Proteome of extracellular vesicles released by unmodified human HEK293T cells (rows 1–266 of 2130)

Extracellular vesicles are membrane-bound particles shed by all cells. They carry surface and cytoplasmic proteins from their cell of origin. Here vesicles were collected from the medium of unmodified HEK293T cells, which served as the parental control for vesicles engineered to carry CD80, OX40L or PD-L1. The vesicle lysates were measured by label-free mass spectrometry.

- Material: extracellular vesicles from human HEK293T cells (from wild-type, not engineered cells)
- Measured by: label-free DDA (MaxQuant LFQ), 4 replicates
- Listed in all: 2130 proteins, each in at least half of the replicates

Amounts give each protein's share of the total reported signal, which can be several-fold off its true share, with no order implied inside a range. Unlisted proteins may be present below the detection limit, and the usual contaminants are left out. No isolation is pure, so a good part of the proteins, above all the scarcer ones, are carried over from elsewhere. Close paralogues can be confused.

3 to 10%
- ACTG1, Actin, cytoplasmic 2 — known location: cytoplasm and cytoskeleton
- LGALS3BP, Galectin-3-binding protein — known location: secreted and extracellular space
- SDCBP, Syntenin-1 — known location: cell junction and focal adhesion
- VCAN, Versican core protein — known location: secreted and extracellular space

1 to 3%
- CD81, CD81 antigen — known location: cell membrane and basolateral cell membrane
- CLTC, Clathrin heavy chain 1 — known location: cytoplasmic vesicle membrane and membrane
- FASN, Fatty acid synthase — known location: cytoplasm and melanosome
- H4C1, Histone H4 — known location: nucleus and chromosome
- HSPA1B/HSPA1A, Heat shock 70 kDa protein 1B — known location: cytoplasm and cytoskeleton
- HSPA8, Heat shock cognate 71 kDa protein — known location: cytoplasm and melanosome
- IGSF8, Immunoglobulin superfamily member 8 — known location: cell membrane
- PDCD6IP, Programmed cell death 6-interacting protein — known location: cytoplasm and cytosol
- PTGFRN, Prostaglandin F2 receptor negative regulator — known location: endoplasmic reticulum and Golgi
- TUBA1B, Tubulin alpha-1B chain — known location: cytoplasm and cytoskeleton

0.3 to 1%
- ACLY, ATP-citrate synthase — known location: cytoplasm and cytosol
- AGRN, Agrin — known location: secreted and extracellular space
- ATP1A1, Sodium/potassium-transporting ATPase subunit alpha-1 — known location: cell membrane and basolateral cell membrane
- BSG, Basigin — known location: melanosome and cell membrane
- CAD, Multifunctional protein CAD — known location: cytoplasm and nucleus
- CD9, CD9 antigen — known location: cell membrane and membrane
- DYNC1H1, Cytoplasmic dynein 1 heavy chain 1 — known location: cytoplasm and cytoskeleton
- EEF1A1/EEF1A1P5, Elongation factor 1-alpha 1 — known location: cytoplasm and nucleus
- FBLN1, Fibulin-1 — known location: secreted and extracellular space
- FN1, Fibronectin — known location: secreted and extracellular space
- GAPDH, Glyceraldehyde-3-phosphate dehydrogenase — known location: cytoplasm and cytosol
- H1-4, Histone H1.4 — known location: nucleus and chromosome
- H2AC14/H2AC12/H2AC11/…, Histone H2A type 1-J — known location: nucleus and chromosome
- H2BC21, Histone H2B type 2-E — known location: nucleus and chromosome
- H3C1/H3-4, Histone H3.1 — known location: nucleus and chromosome
- HNRNPC, Heterogeneous nuclear ribonucleoproteins C1/C2 — known location: nucleus
- HSP90AA1, Heat shock protein HSP 90-alpha — known location: nucleus and cytoplasm
- LAMC1, Laminin subunit gamma-1 — known location: secreted and extracellular space
- MDK, Midkine — known location: secreted
- MFGE8, Lactadherin — known location: membrane and secreted
- NID1, Nidogen-1 — known location: secreted and extracellular space
- PARP1, Poly [ADP-ribose] polymerase 1 — known location: chromosome and nucleus
- PKM, Pyruvate kinase PKM — known location: cytoplasm and nucleus
- PRKDC, DNA-dependent protein kinase catalytic subunit — known location: nucleus and nucleolus
- RPL13, Large ribosomal subunit protein eL13 — known location: cytoplasm
- RPL18, Large ribosomal subunit protein eL18 — known location: cytoplasm and cytosol
- RPL3, Large ribosomal subunit protein uL3 — known location: nucleus and nucleolus
- RPL4, Large ribosomal subunit protein uL4 — known location: cytoplasm
- RPL6, Large ribosomal subunit protein eL6 — known location: cytoplasm and cytosol
- RPL7, Large ribosomal subunit protein uL30 — known location: cytoplasm
- RPL7A, Large ribosomal subunit protein eL8 — known location: cytoplasm
- RPL8, Large ribosomal subunit protein uL2 — known location: cytoplasm
- RPS11, Small ribosomal subunit protein uS17 — known location: cytoplasm and nucleus
- RPS2, Small ribosomal subunit protein uS5 — known location: cytoplasm and nucleus
- RPS27A, Ubiquitin-ribosomal protein eS31 fusion protein — known location: cytoplasm and nucleus
- RPS3A, Small ribosomal subunit protein eS1 — known location: cytoplasm and nucleus
- RPS4X, Small ribosomal subunit protein eS4, X isoform — known location: cytoplasm and nucleus
- RPS6, Small ribosomal subunit protein eS6 — known location: cytoplasm and nucleus
- RPS8, Small ribosomal subunit protein eS8 — known location: cytoplasm and membrane
- RPS9, Small ribosomal subunit protein uS4 — known location: cytoplasm and nucleus
- SLC3A2, Amino acid transporter heavy chain SLC3A2 — known location: apical cell membrane and cell membrane
- TSPAN6, Tetraspanin-6 — known location: membrane
- TUBB, Tubulin beta chain — known location: cytoplasm and cytoskeleton
- TUBB4B, Tubulin beta-4B chain — known location: cytoplasm and cytoskeleton
- VCP, Transitional endoplasmic reticulum ATPase — known location: cytoplasm and cytosol

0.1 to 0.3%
- ACTA1/ACTC1/ACTA2/…, Actin, alpha skeletal muscle — known location: cytoplasm and cytoskeleton
- ADAM10, Disintegrin and metalloproteinase domain-containing protein 10 — known location: cell membrane and Golgi
- ALDOA, Fructose-bisphosphate aldolase A — known location: cytoplasm and myofibril
- ANXA11, Annexin A11 — known location: cytoplasm and melanosome
- ANXA6, Annexin A6 — known location: cytoplasm and melanosome
- BANF1, Barrier-to-autointegration factor — known location: nucleus and chromosome
- CCT3, T-complex protein 1 subunit gamma — known location: cytoplasm
- CD2AP, CD2-associated protein — known location: cytoplasm and cytoskeleton
- CEP55, Centrosomal protein of 55 kDa — known location: cytoplasm and cytoskeleton
- CFL1, Cofilin-1 — known location: nucleus and cytoplasm
- CHMP5, Charged multivesicular body protein 5 — known location: cytoplasm and cytosol
- CKB, Creatine kinase B-type — known location: cytoplasm and cytosol
- CLTA, Clathrin light chain A — known location: cytoplasmic vesicle membrane and membrane
- COL18A1, Collagen alpha-1(XVIII) chain — known location: secreted and extracellular space
- COPA, Coatomer subunit alpha — known location: cytoplasm and Golgi
- DHX9, ATP-dependent RNA helicase A — known location: nucleus and nucleoplasm
- DIP2B, Disco-interacting protein 2 homolog B — known location: cell projection and dendrite
- DNAJA1, DnaJ homolog subfamily A member 1 — known location: membrane and cytoplasm
- DSG2, Desmoglein-2 — known location: cell membrane and cell junction
- EEF1G, Elongation factor 1-gamma
- EEF2, Elongation factor 2 — known location: cytoplasm and nucleus
- EIF3A, Eukaryotic translation initiation factor 3 subunit A — known location: cytoplasm
- EMILIN2, EMILIN-2 — known location: secreted and extracellular space
- ENO1, Alpha-enolase — known location: cytoplasm and cell membrane
- EPB41L2, Band 4.1-like protein 2 — known location: cytoplasm and cytoskeleton
- EPRS1, Bifunctional glutamate/proline--tRNA ligase — known location: cytoplasm and cytosol
- FAU, Ubiquitin-like FUBI-ribosomal protein eS30 fusion protein — known location: cytoplasm and nucleus
- FLOT1, Flotillin-1 — known location: cell membrane and endosome
- FLOT2, Flotillin-2 — known location: cell membrane and membrane
- GANAB, Neutral alpha-glucosidase AB — known location: endoplasmic reticulum and Golgi
- GNAI2, Guanine nucleotide-binding protein G(i) subunit alpha-2 — known location: cytoplasm and cytoskeleton
- GNB1, Guanine nucleotide-binding protein G(I)/G(S)/G(T) subunit beta-1
- GNB2, Guanine nucleotide-binding protein G(I)/G(S)/G(T) subunit beta-2 — known location: cytoplasm and perinuclear region
- H1-2, Histone H1.2 — known location: nucleus and chromosome
- HNRNPU, Heterogeneous nuclear ribonucleoprotein U — known location: nucleus and chromosome
- HSP90AB1, Heat shock protein HSP 90-beta — known location: cytoplasm and melanosome
- IARS1, Isoleucine--tRNA ligase, cytoplasmic — known location: cytoplasm and cytosol
- IGF2R, Cation-independent mannose-6-phosphate receptor — known location: Golgi and endosome membrane
- ILF3, Interleukin enhancer-binding factor 3 — known location: nucleus and nucleolus
- IST1, IST1 homolog — known location: cytoplasmic vesicle and cytoplasm
- ITGB1, Integrin beta-1 — known location: cell membrane and cell projection
- JCHAIN, Immunoglobulin J chain — known location: secreted
- LAMA1, Laminin subunit alpha-1 — known location: secreted and extracellular space
- LAMA4, Laminin subunit alpha-4 — known location: secreted and extracellular space
- LAMA5, Laminin subunit alpha-5 — known location: secreted and extracellular space
- LAMB1, Laminin subunit beta-1 — known location: secreted and extracellular space
- LAMB2, Laminin subunit beta-2 — known location: secreted and extracellular space
- LDHA, L-lactate dehydrogenase A chain — known location: cytoplasm
- LDHB, L-lactate dehydrogenase B chain — known location: cytoplasm and mitochondrion
- LRP1, Prolow-density lipoprotein receptor-related protein 1 — known location: cell membrane and membrane
- MAP4K4, non-specific serine/threonine protein kinase
- MARCKS, Myristoylated alanine-rich C-kinase substrate — known location: cell membrane and cytoplasm
- MARCKSL1, MARCKS-related protein — known location: cytoplasm and cytoskeleton
- MSN, Moesin — known location: cell membrane and cytoplasm
- MTHFD1, C-1-tetrahydrofolate synthase, cytoplasmic — known location: cytoplasm
- MYH9, Myosin-9 — known location: cytoplasm and cytoskeleton
- PHGDH, D-3-phosphoglycerate dehydrogenase
- PPIA, Peptidyl-prolyl cis-trans isomerase A — known location: cytoplasm and secreted
- PSMA1, Proteasome subunit alpha type-1 — known location: cytoplasm and nucleus
- PSMA2, Proteasome subunit alpha type-2 — known location: cytoplasm and nucleus
- PSMA3, Proteasome subunit alpha type-3 — known location: cytoplasm and nucleus
- PSMA4, Proteasome subunit alpha type-4 — known location: cytoplasm and nucleus
- PSMA5, Proteasome subunit alpha type-5 — known location: cytoplasm and nucleus
- PSMA6, Proteasome subunit alpha type-6 — known location: cytoplasm and nucleus
- PSMA7, Proteasome subunit alpha type-7 — known location: cytoplasm and nucleus
- PSMB1, Proteasome subunit beta type-1 — known location: cytoplasm and nucleus
- PSMB2, Proteasome subunit beta type-2 — known location: cytoplasm and nucleus
- PSMB5, Proteasome subunit beta type-5 — known location: cytoplasm and nucleus
- PSMB6, Proteasome subunit beta type-6 — known location: cytoplasm and nucleus
- PSMC2, 26S proteasome regulatory subunit 7 — known location: cytoplasm
- PSMC4, 26S proteasome regulatory subunit 6B — known location: cytoplasm and nucleus
- PSMD2, 26S proteasome non-ATPase regulatory subunit 2
- RAC1/RAC2, Ras-related C3 botulinum toxin substrate 1 — known location: cell membrane and melanosome
- RACK1, Small ribosomal subunit protein RACK1 — known location: cell membrane and cytoplasm
- RAN, GTP-binding nuclear protein Ran — known location: nucleus and cytoplasm
- RAP1A, Ras-related protein Rap-1A — known location: cell membrane and cytoplasm
- RHOA, Transforming protein RhoA — known location: cell membrane and cytoplasm
- RPL10, Large ribosomal subunit protein uL16 — known location: cytoplasm
- RPL10A, Large ribosomal subunit protein uL1 — known location: cytoplasm
- RPL13A, Large ribosomal subunit protein uL13 — known location: cytoplasm
- RPL14, Large ribosomal subunit protein eL14 — known location: cytoplasm
- RPL15, Large ribosomal subunit protein eL15 — known location: cytoplasm
- RPL17, Large ribosomal subunit protein uL22 — known location: cytoplasm
- RPL18A, Large ribosomal subunit protein eL20 — known location: cytoplasm
- RPL19, Large ribosomal subunit protein eL19 — known location: cytoplasm
- RPL21, Large ribosomal subunit protein eL21 — known location: cytoplasm and cytosol
- RPL26, Large ribosomal subunit protein uL24 — known location: cytoplasm
- RPL27, Large ribosomal subunit protein eL27 — known location: cytoplasm and cytosol
- RPL27A, Large ribosomal subunit protein uL15 — known location: cytoplasm
- RPL28, Large ribosomal subunit protein eL28 — known location: cytoplasm
- RPL29, Large ribosomal subunit protein eL29 — known location: cytoplasm
- RPL34, Large ribosomal subunit protein eL34 — known location: cytoplasm and cytosol
- RPL35A, Large ribosomal subunit protein eL33 — known location: cytoplasm
- RPL5, Large ribosomal subunit protein uL18 — known location: cytoplasm and nucleus
- RPLP0, Large ribosomal subunit protein uL10 — known location: nucleus and cytoplasm
- RPS13, Small ribosomal subunit protein uS15 — known location: cytoplasm and nucleus
- RPS16, Small ribosomal subunit protein uS9 — known location: cytoplasm and nucleus
- RPS18, Small ribosomal subunit protein uS13 — known location: cytoplasm
- RPS23, Small ribosomal subunit protein uS12 — known location: cytoplasm and cytosol
- RPS26/RPS26P11, Small ribosomal subunit protein eS26 — known location: cytoplasm and cytosol
- RPS3, Small ribosomal subunit protein uS3 — known location: cytoplasm and nucleus
- RPSA, Small ribosomal subunit protein uS2 — known location: cell membrane and cytoplasm
- RUVBL1, RuvB-like 1 — known location: nucleus and nucleoplasm
- SARS1, Serine--tRNA ligase, cytoplasmic — known location: cytoplasm and nucleus
- SCAMP3, Secretory carrier-associated membrane protein 3 — known location: membrane
- SLC16A1, Monocarboxylate transporter 1 — known location: cell membrane and basolateral cell membrane
- SLC1A5, Neutral amino acid transporter B(0) — known location: cell membrane and melanosome
- SLIT2, Slit homolog 2 protein — known location: secreted
- TFRC, Transferrin receptor protein 1 — known location: cell membrane and melanosome
- TSG101, Tumor susceptibility gene 101 protein — known location: cytoplasm and early endosome membrane
- TSPAN9, Tetraspanin-9 — known location: membrane
- UBA1, Ubiquitin-like modifier-activating enzyme 1 — known location: cytoplasm and mitochondrion
- VPS28, Vacuolar protein sorting-associated protein 28 homolog — known location: cell membrane and late endosome membrane
- VPS4A, Vacuolar protein sorting-associated protein 4A — known location: late endosome membrane and midbody
- XRCC5, X-ray repair cross-complementing protein 5 — known location: nucleus and nucleolus
- XRCC6, X-ray repair cross-complementing protein 6 — known location: nucleus and chromosome
- YWHAE, 14-3-3 protein epsilon — known location: nucleus and cytoplasm

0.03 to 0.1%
- AHCY, Adenosylhomocysteinase — known location: cytoplasm and melanosome
- AMOT, Angiomotin — known location: cell junction and tight junction
- ANXA2/ANXA2P2, Annexin A2 — known location: secreted and extracellular space
- APOE, Apolipoprotein E — known location: secreted and extracellular space
- ASNS, Asparagine synthetase [glutamine-hydrolyzing]
- ATP1B3, Sodium/potassium-transporting ATPase subunit beta-3 — known location: apical cell membrane and basolateral cell membrane
- BASP1, Brain acid soluble protein 1 — known location: cell membrane and cell projection
- BROX, BRO1 domain-containing protein BROX — known location: nucleus
- CALM2, Calmodulin
- CCT2, T-complex protein 1 subunit beta — known location: cytoplasm
- CD151, CD151 antigen — known location: cell membrane
- CD59, CD59 glycoprotein — known location: cell membrane and secreted
- CHMP4B, Charged multivesicular body protein 4b — known location: cytoplasm and cytosol
- CNP, 2',3'-cyclic-nucleotide 3'-phosphodiesterase — known location: membrane and melanosome
- CPNE3, Copine-3 — known location: nucleus and cytoplasm
- CPNE8, Copine-8
- CTNNA1, Catenin alpha-1 — known location: cytoplasm and cytoskeleton
- CTNND1, Catenin delta-1 — known location: cell junction and adherens junction
- DARS1, Aspartate--tRNA ligase, cytoplasmic — known location: cytoplasm and cytosol
- EHD1, EH domain-containing protein 1 — known location: recycling endosome membrane and early endosome membrane
- EIF3C/EIF3CL, Eukaryotic translation initiation factor 3 subunit C — known location: cytoplasm
- EIF4A1, Eukaryotic initiation factor 4A-I — known location: cytoplasm and perinuclear region
- EZR, Ezrin — known location: apical cell membrane and cell projection
- FMC1/LUC7L2, Protein FMC1 homolog — known location: mitochondrion
- GART, Trifunctional purine biosynthetic protein adenosine-3
- GJA1, Gap junction alpha-1 protein — known location: cell membrane and cell junction
- GNAI3, Guanine nucleotide-binding protein G(i) subunit alpha-3 — known location: cytoplasm and cell membrane
- GPI, Glucose-6-phosphate isomerase — known location: cytoplasm and secreted
- HAPLN3, Hyaluronan and proteoglycan link protein 3 — known location: secreted and extracellular space
- HLA-A, HLA class I histocompatibility antigen, A alpha chain — known location: cell membrane and endoplasmic reticulum
- IGSF3, Immunoglobulin superfamily member 3 — known location: membrane
- IMPDH2, Inosine-5'-monophosphate dehydrogenase 2 — known location: cytoplasm and nucleus
- IRS4, Insulin receptor substrate 4 — known location: cell membrane
- KPNB1, Importin subunit beta-1 — known location: cytoplasm and nucleus
- LARS1, Leucine--tRNA ligase, cytoplasmic — known location: cytoplasm
- LSR, Lipolysis-stimulated lipoprotein receptor — known location: cell membrane and cell junction
- MACROH2A1, Core histone macro-H2A.1 — known location: nucleus and chromosome
- MCM7, DNA replication licensing factor MCM7 — known location: nucleus and chromosome
- NCL, Nucleolin — known location: nucleus and nucleolus
- NID2, Nidogen-2 — known location: secreted and extracellular space
- NONO, Non-POU domain-containing octamer-binding protein — known location: nucleus and nucleolus
- NPM1, Nucleophosmin — known location: nucleus and nucleolus
- PABPC1/PABPC3, Polyadenylate-binding protein 1 — known location: cytoplasm and stress granule
- PGK1, Phosphoglycerate kinase 1 — known location: cytoplasm and cytosol
- PPP1CA, Serine/threonine-protein phosphatase PP1-alpha catalytic subunit — known location: cytoplasm and nucleus
- PRDX1, Peroxiredoxin-1 — known location: cytoplasm and melanosome
- PSMB3, Proteasome subunit beta type-3 — known location: cytoplasm and nucleus
- PSMB4, Proteasome subunit beta type-4 — known location: cytoplasm and nucleus
- PSMB7, Proteasome subunit beta type-7 — known location: cytoplasm and nucleus
- PSMC1, 26S proteasome regulatory subunit 4 — known location: cytoplasm and nucleus
- PSMC3, 26S proteasome regulatory subunit 6A
- PSMC5, 26S proteasome regulatory subunit 8 — known location: cytoplasm and nucleus
- PSMC6, 26S proteasome regulatory subunit 10B — known location: cytoplasm and nucleus
- PSMD1, 26S proteasome non-ATPase regulatory subunit 1
- PSMD11, 26S proteasome non-ATPase regulatory subunit 11 — known location: nucleus and cytoplasm
- PSMD3, 26S proteasome non-ATPase regulatory subunit 3
- PTK7, Inactive tyrosine-protein kinase 7 — known location: membrane and cell junction
- RAB7A, Ras-related protein Rab-7a — known location: cytoplasmic vesicle and phagosome membrane
- RALA, Ras-related protein Ral-A — known location: cell membrane and cleavage furrow
- RAP2C, Ras-related protein Rap-2c — known location: cytoplasm and recycling endosome membrane
- RBBP7, Histone-binding protein RBBP7 — known location: nucleus
- RDX, Radixin — known location: cell membrane and cytoplasm
- RPL11, Large ribosomal subunit protein uL5 — known location: nucleus and nucleolus
- RPL12, Large ribosomal subunit protein uL11 — known location: cytoplasm
- RPL24, Large ribosomal subunit protein eL24 — known location: cytoplasm
- RPL30, Large ribosomal subunit protein eL30 — known location: cytoplasm
- RPL31, Large ribosomal subunit protein eL31 — known location: cytoplasm
- RPL32, Large ribosomal subunit protein eL32 — known location: cytoplasm
- RPL36, Large ribosomal subunit protein eL36 — known location: cytoplasm and cytosol
- RPL36A, Large ribosomal subunit protein eL42 — known location: cytoplasm
- RPLP2, Large ribosomal subunit protein P2
- RPS15A, Small ribosomal subunit protein uS8 — known location: cytoplasm and nucleus
- RPS24, Small ribosomal subunit protein eS24 — known location: cytoplasm and nucleus
- RPS27, Small ribosomal subunit protein eS27 — known location: cytoplasm and nucleus
- RPS5, Small ribosomal subunit protein uS7 — known location: cytoplasm and nucleus
- SHMT2, Serine hydroxymethyltransferase, mitochondrial — known location: mitochondrion and cytoplasm
- SLC38A2, Sodium-coupled neutral amino acid symporter 2 — known location: cell membrane
- SLC39A10, Zinc transporter ZIP10 — known location: cell membrane and apical cell membrane
- SNRNP200, U5 small nuclear ribonucleoprotein 200 kDa helicase — known location: nucleus
- ST13/ST13P5, Hsc70-interacting protein — known location: cytoplasm
- STIP1, Stress-induced-phosphoprotein 1 — known location: cytoplasm and nucleus
- STX12, Syntaxin-12 — known location: endosome membrane and Golgi
- TCP1, T-complex protein 1 subunit alpha — known location: cytoplasm and cytosol
- TNIK, TRAF2 and NCK-interacting protein kinase — known location: nucleus and cytoplasm
- TSPAN3, Tetraspanin-3 — known location: membrane
- TTYH3, Protein tweety homolog 3 — known location: cell membrane
- VIM, Vimentin — known location: cytoplasm and cytoskeleton
- WDR6, tRNA (34-2'-O)-methyltransferase regulator WDR6 — known location: cytoplasm
- YBX1, Y-box-binding protein 1 — known location: cytoplasm and nucleus
- YWHAZ, 14-3-3 protein zeta/delta — known location: cytoplasm and melanosome

Well-known vesicle markers rank near the top: syntenin-1, ALIX (PDCD6IP), the tetraspanins CD81, CD9 and TSPAN6, and the immunoglobulin-superfamily partners PTGFRN and IGSF8. Secreted and matrix proteins such as versican, galectin-3-binding protein, laminin gamma-1, nidogen-1 and fibronectin also rank high. Histones and many ribosomal proteins are prominent, so the preparation probably also holds co-isolated chromatin, ribonucleoprotein or matrix material alongside the vesicles.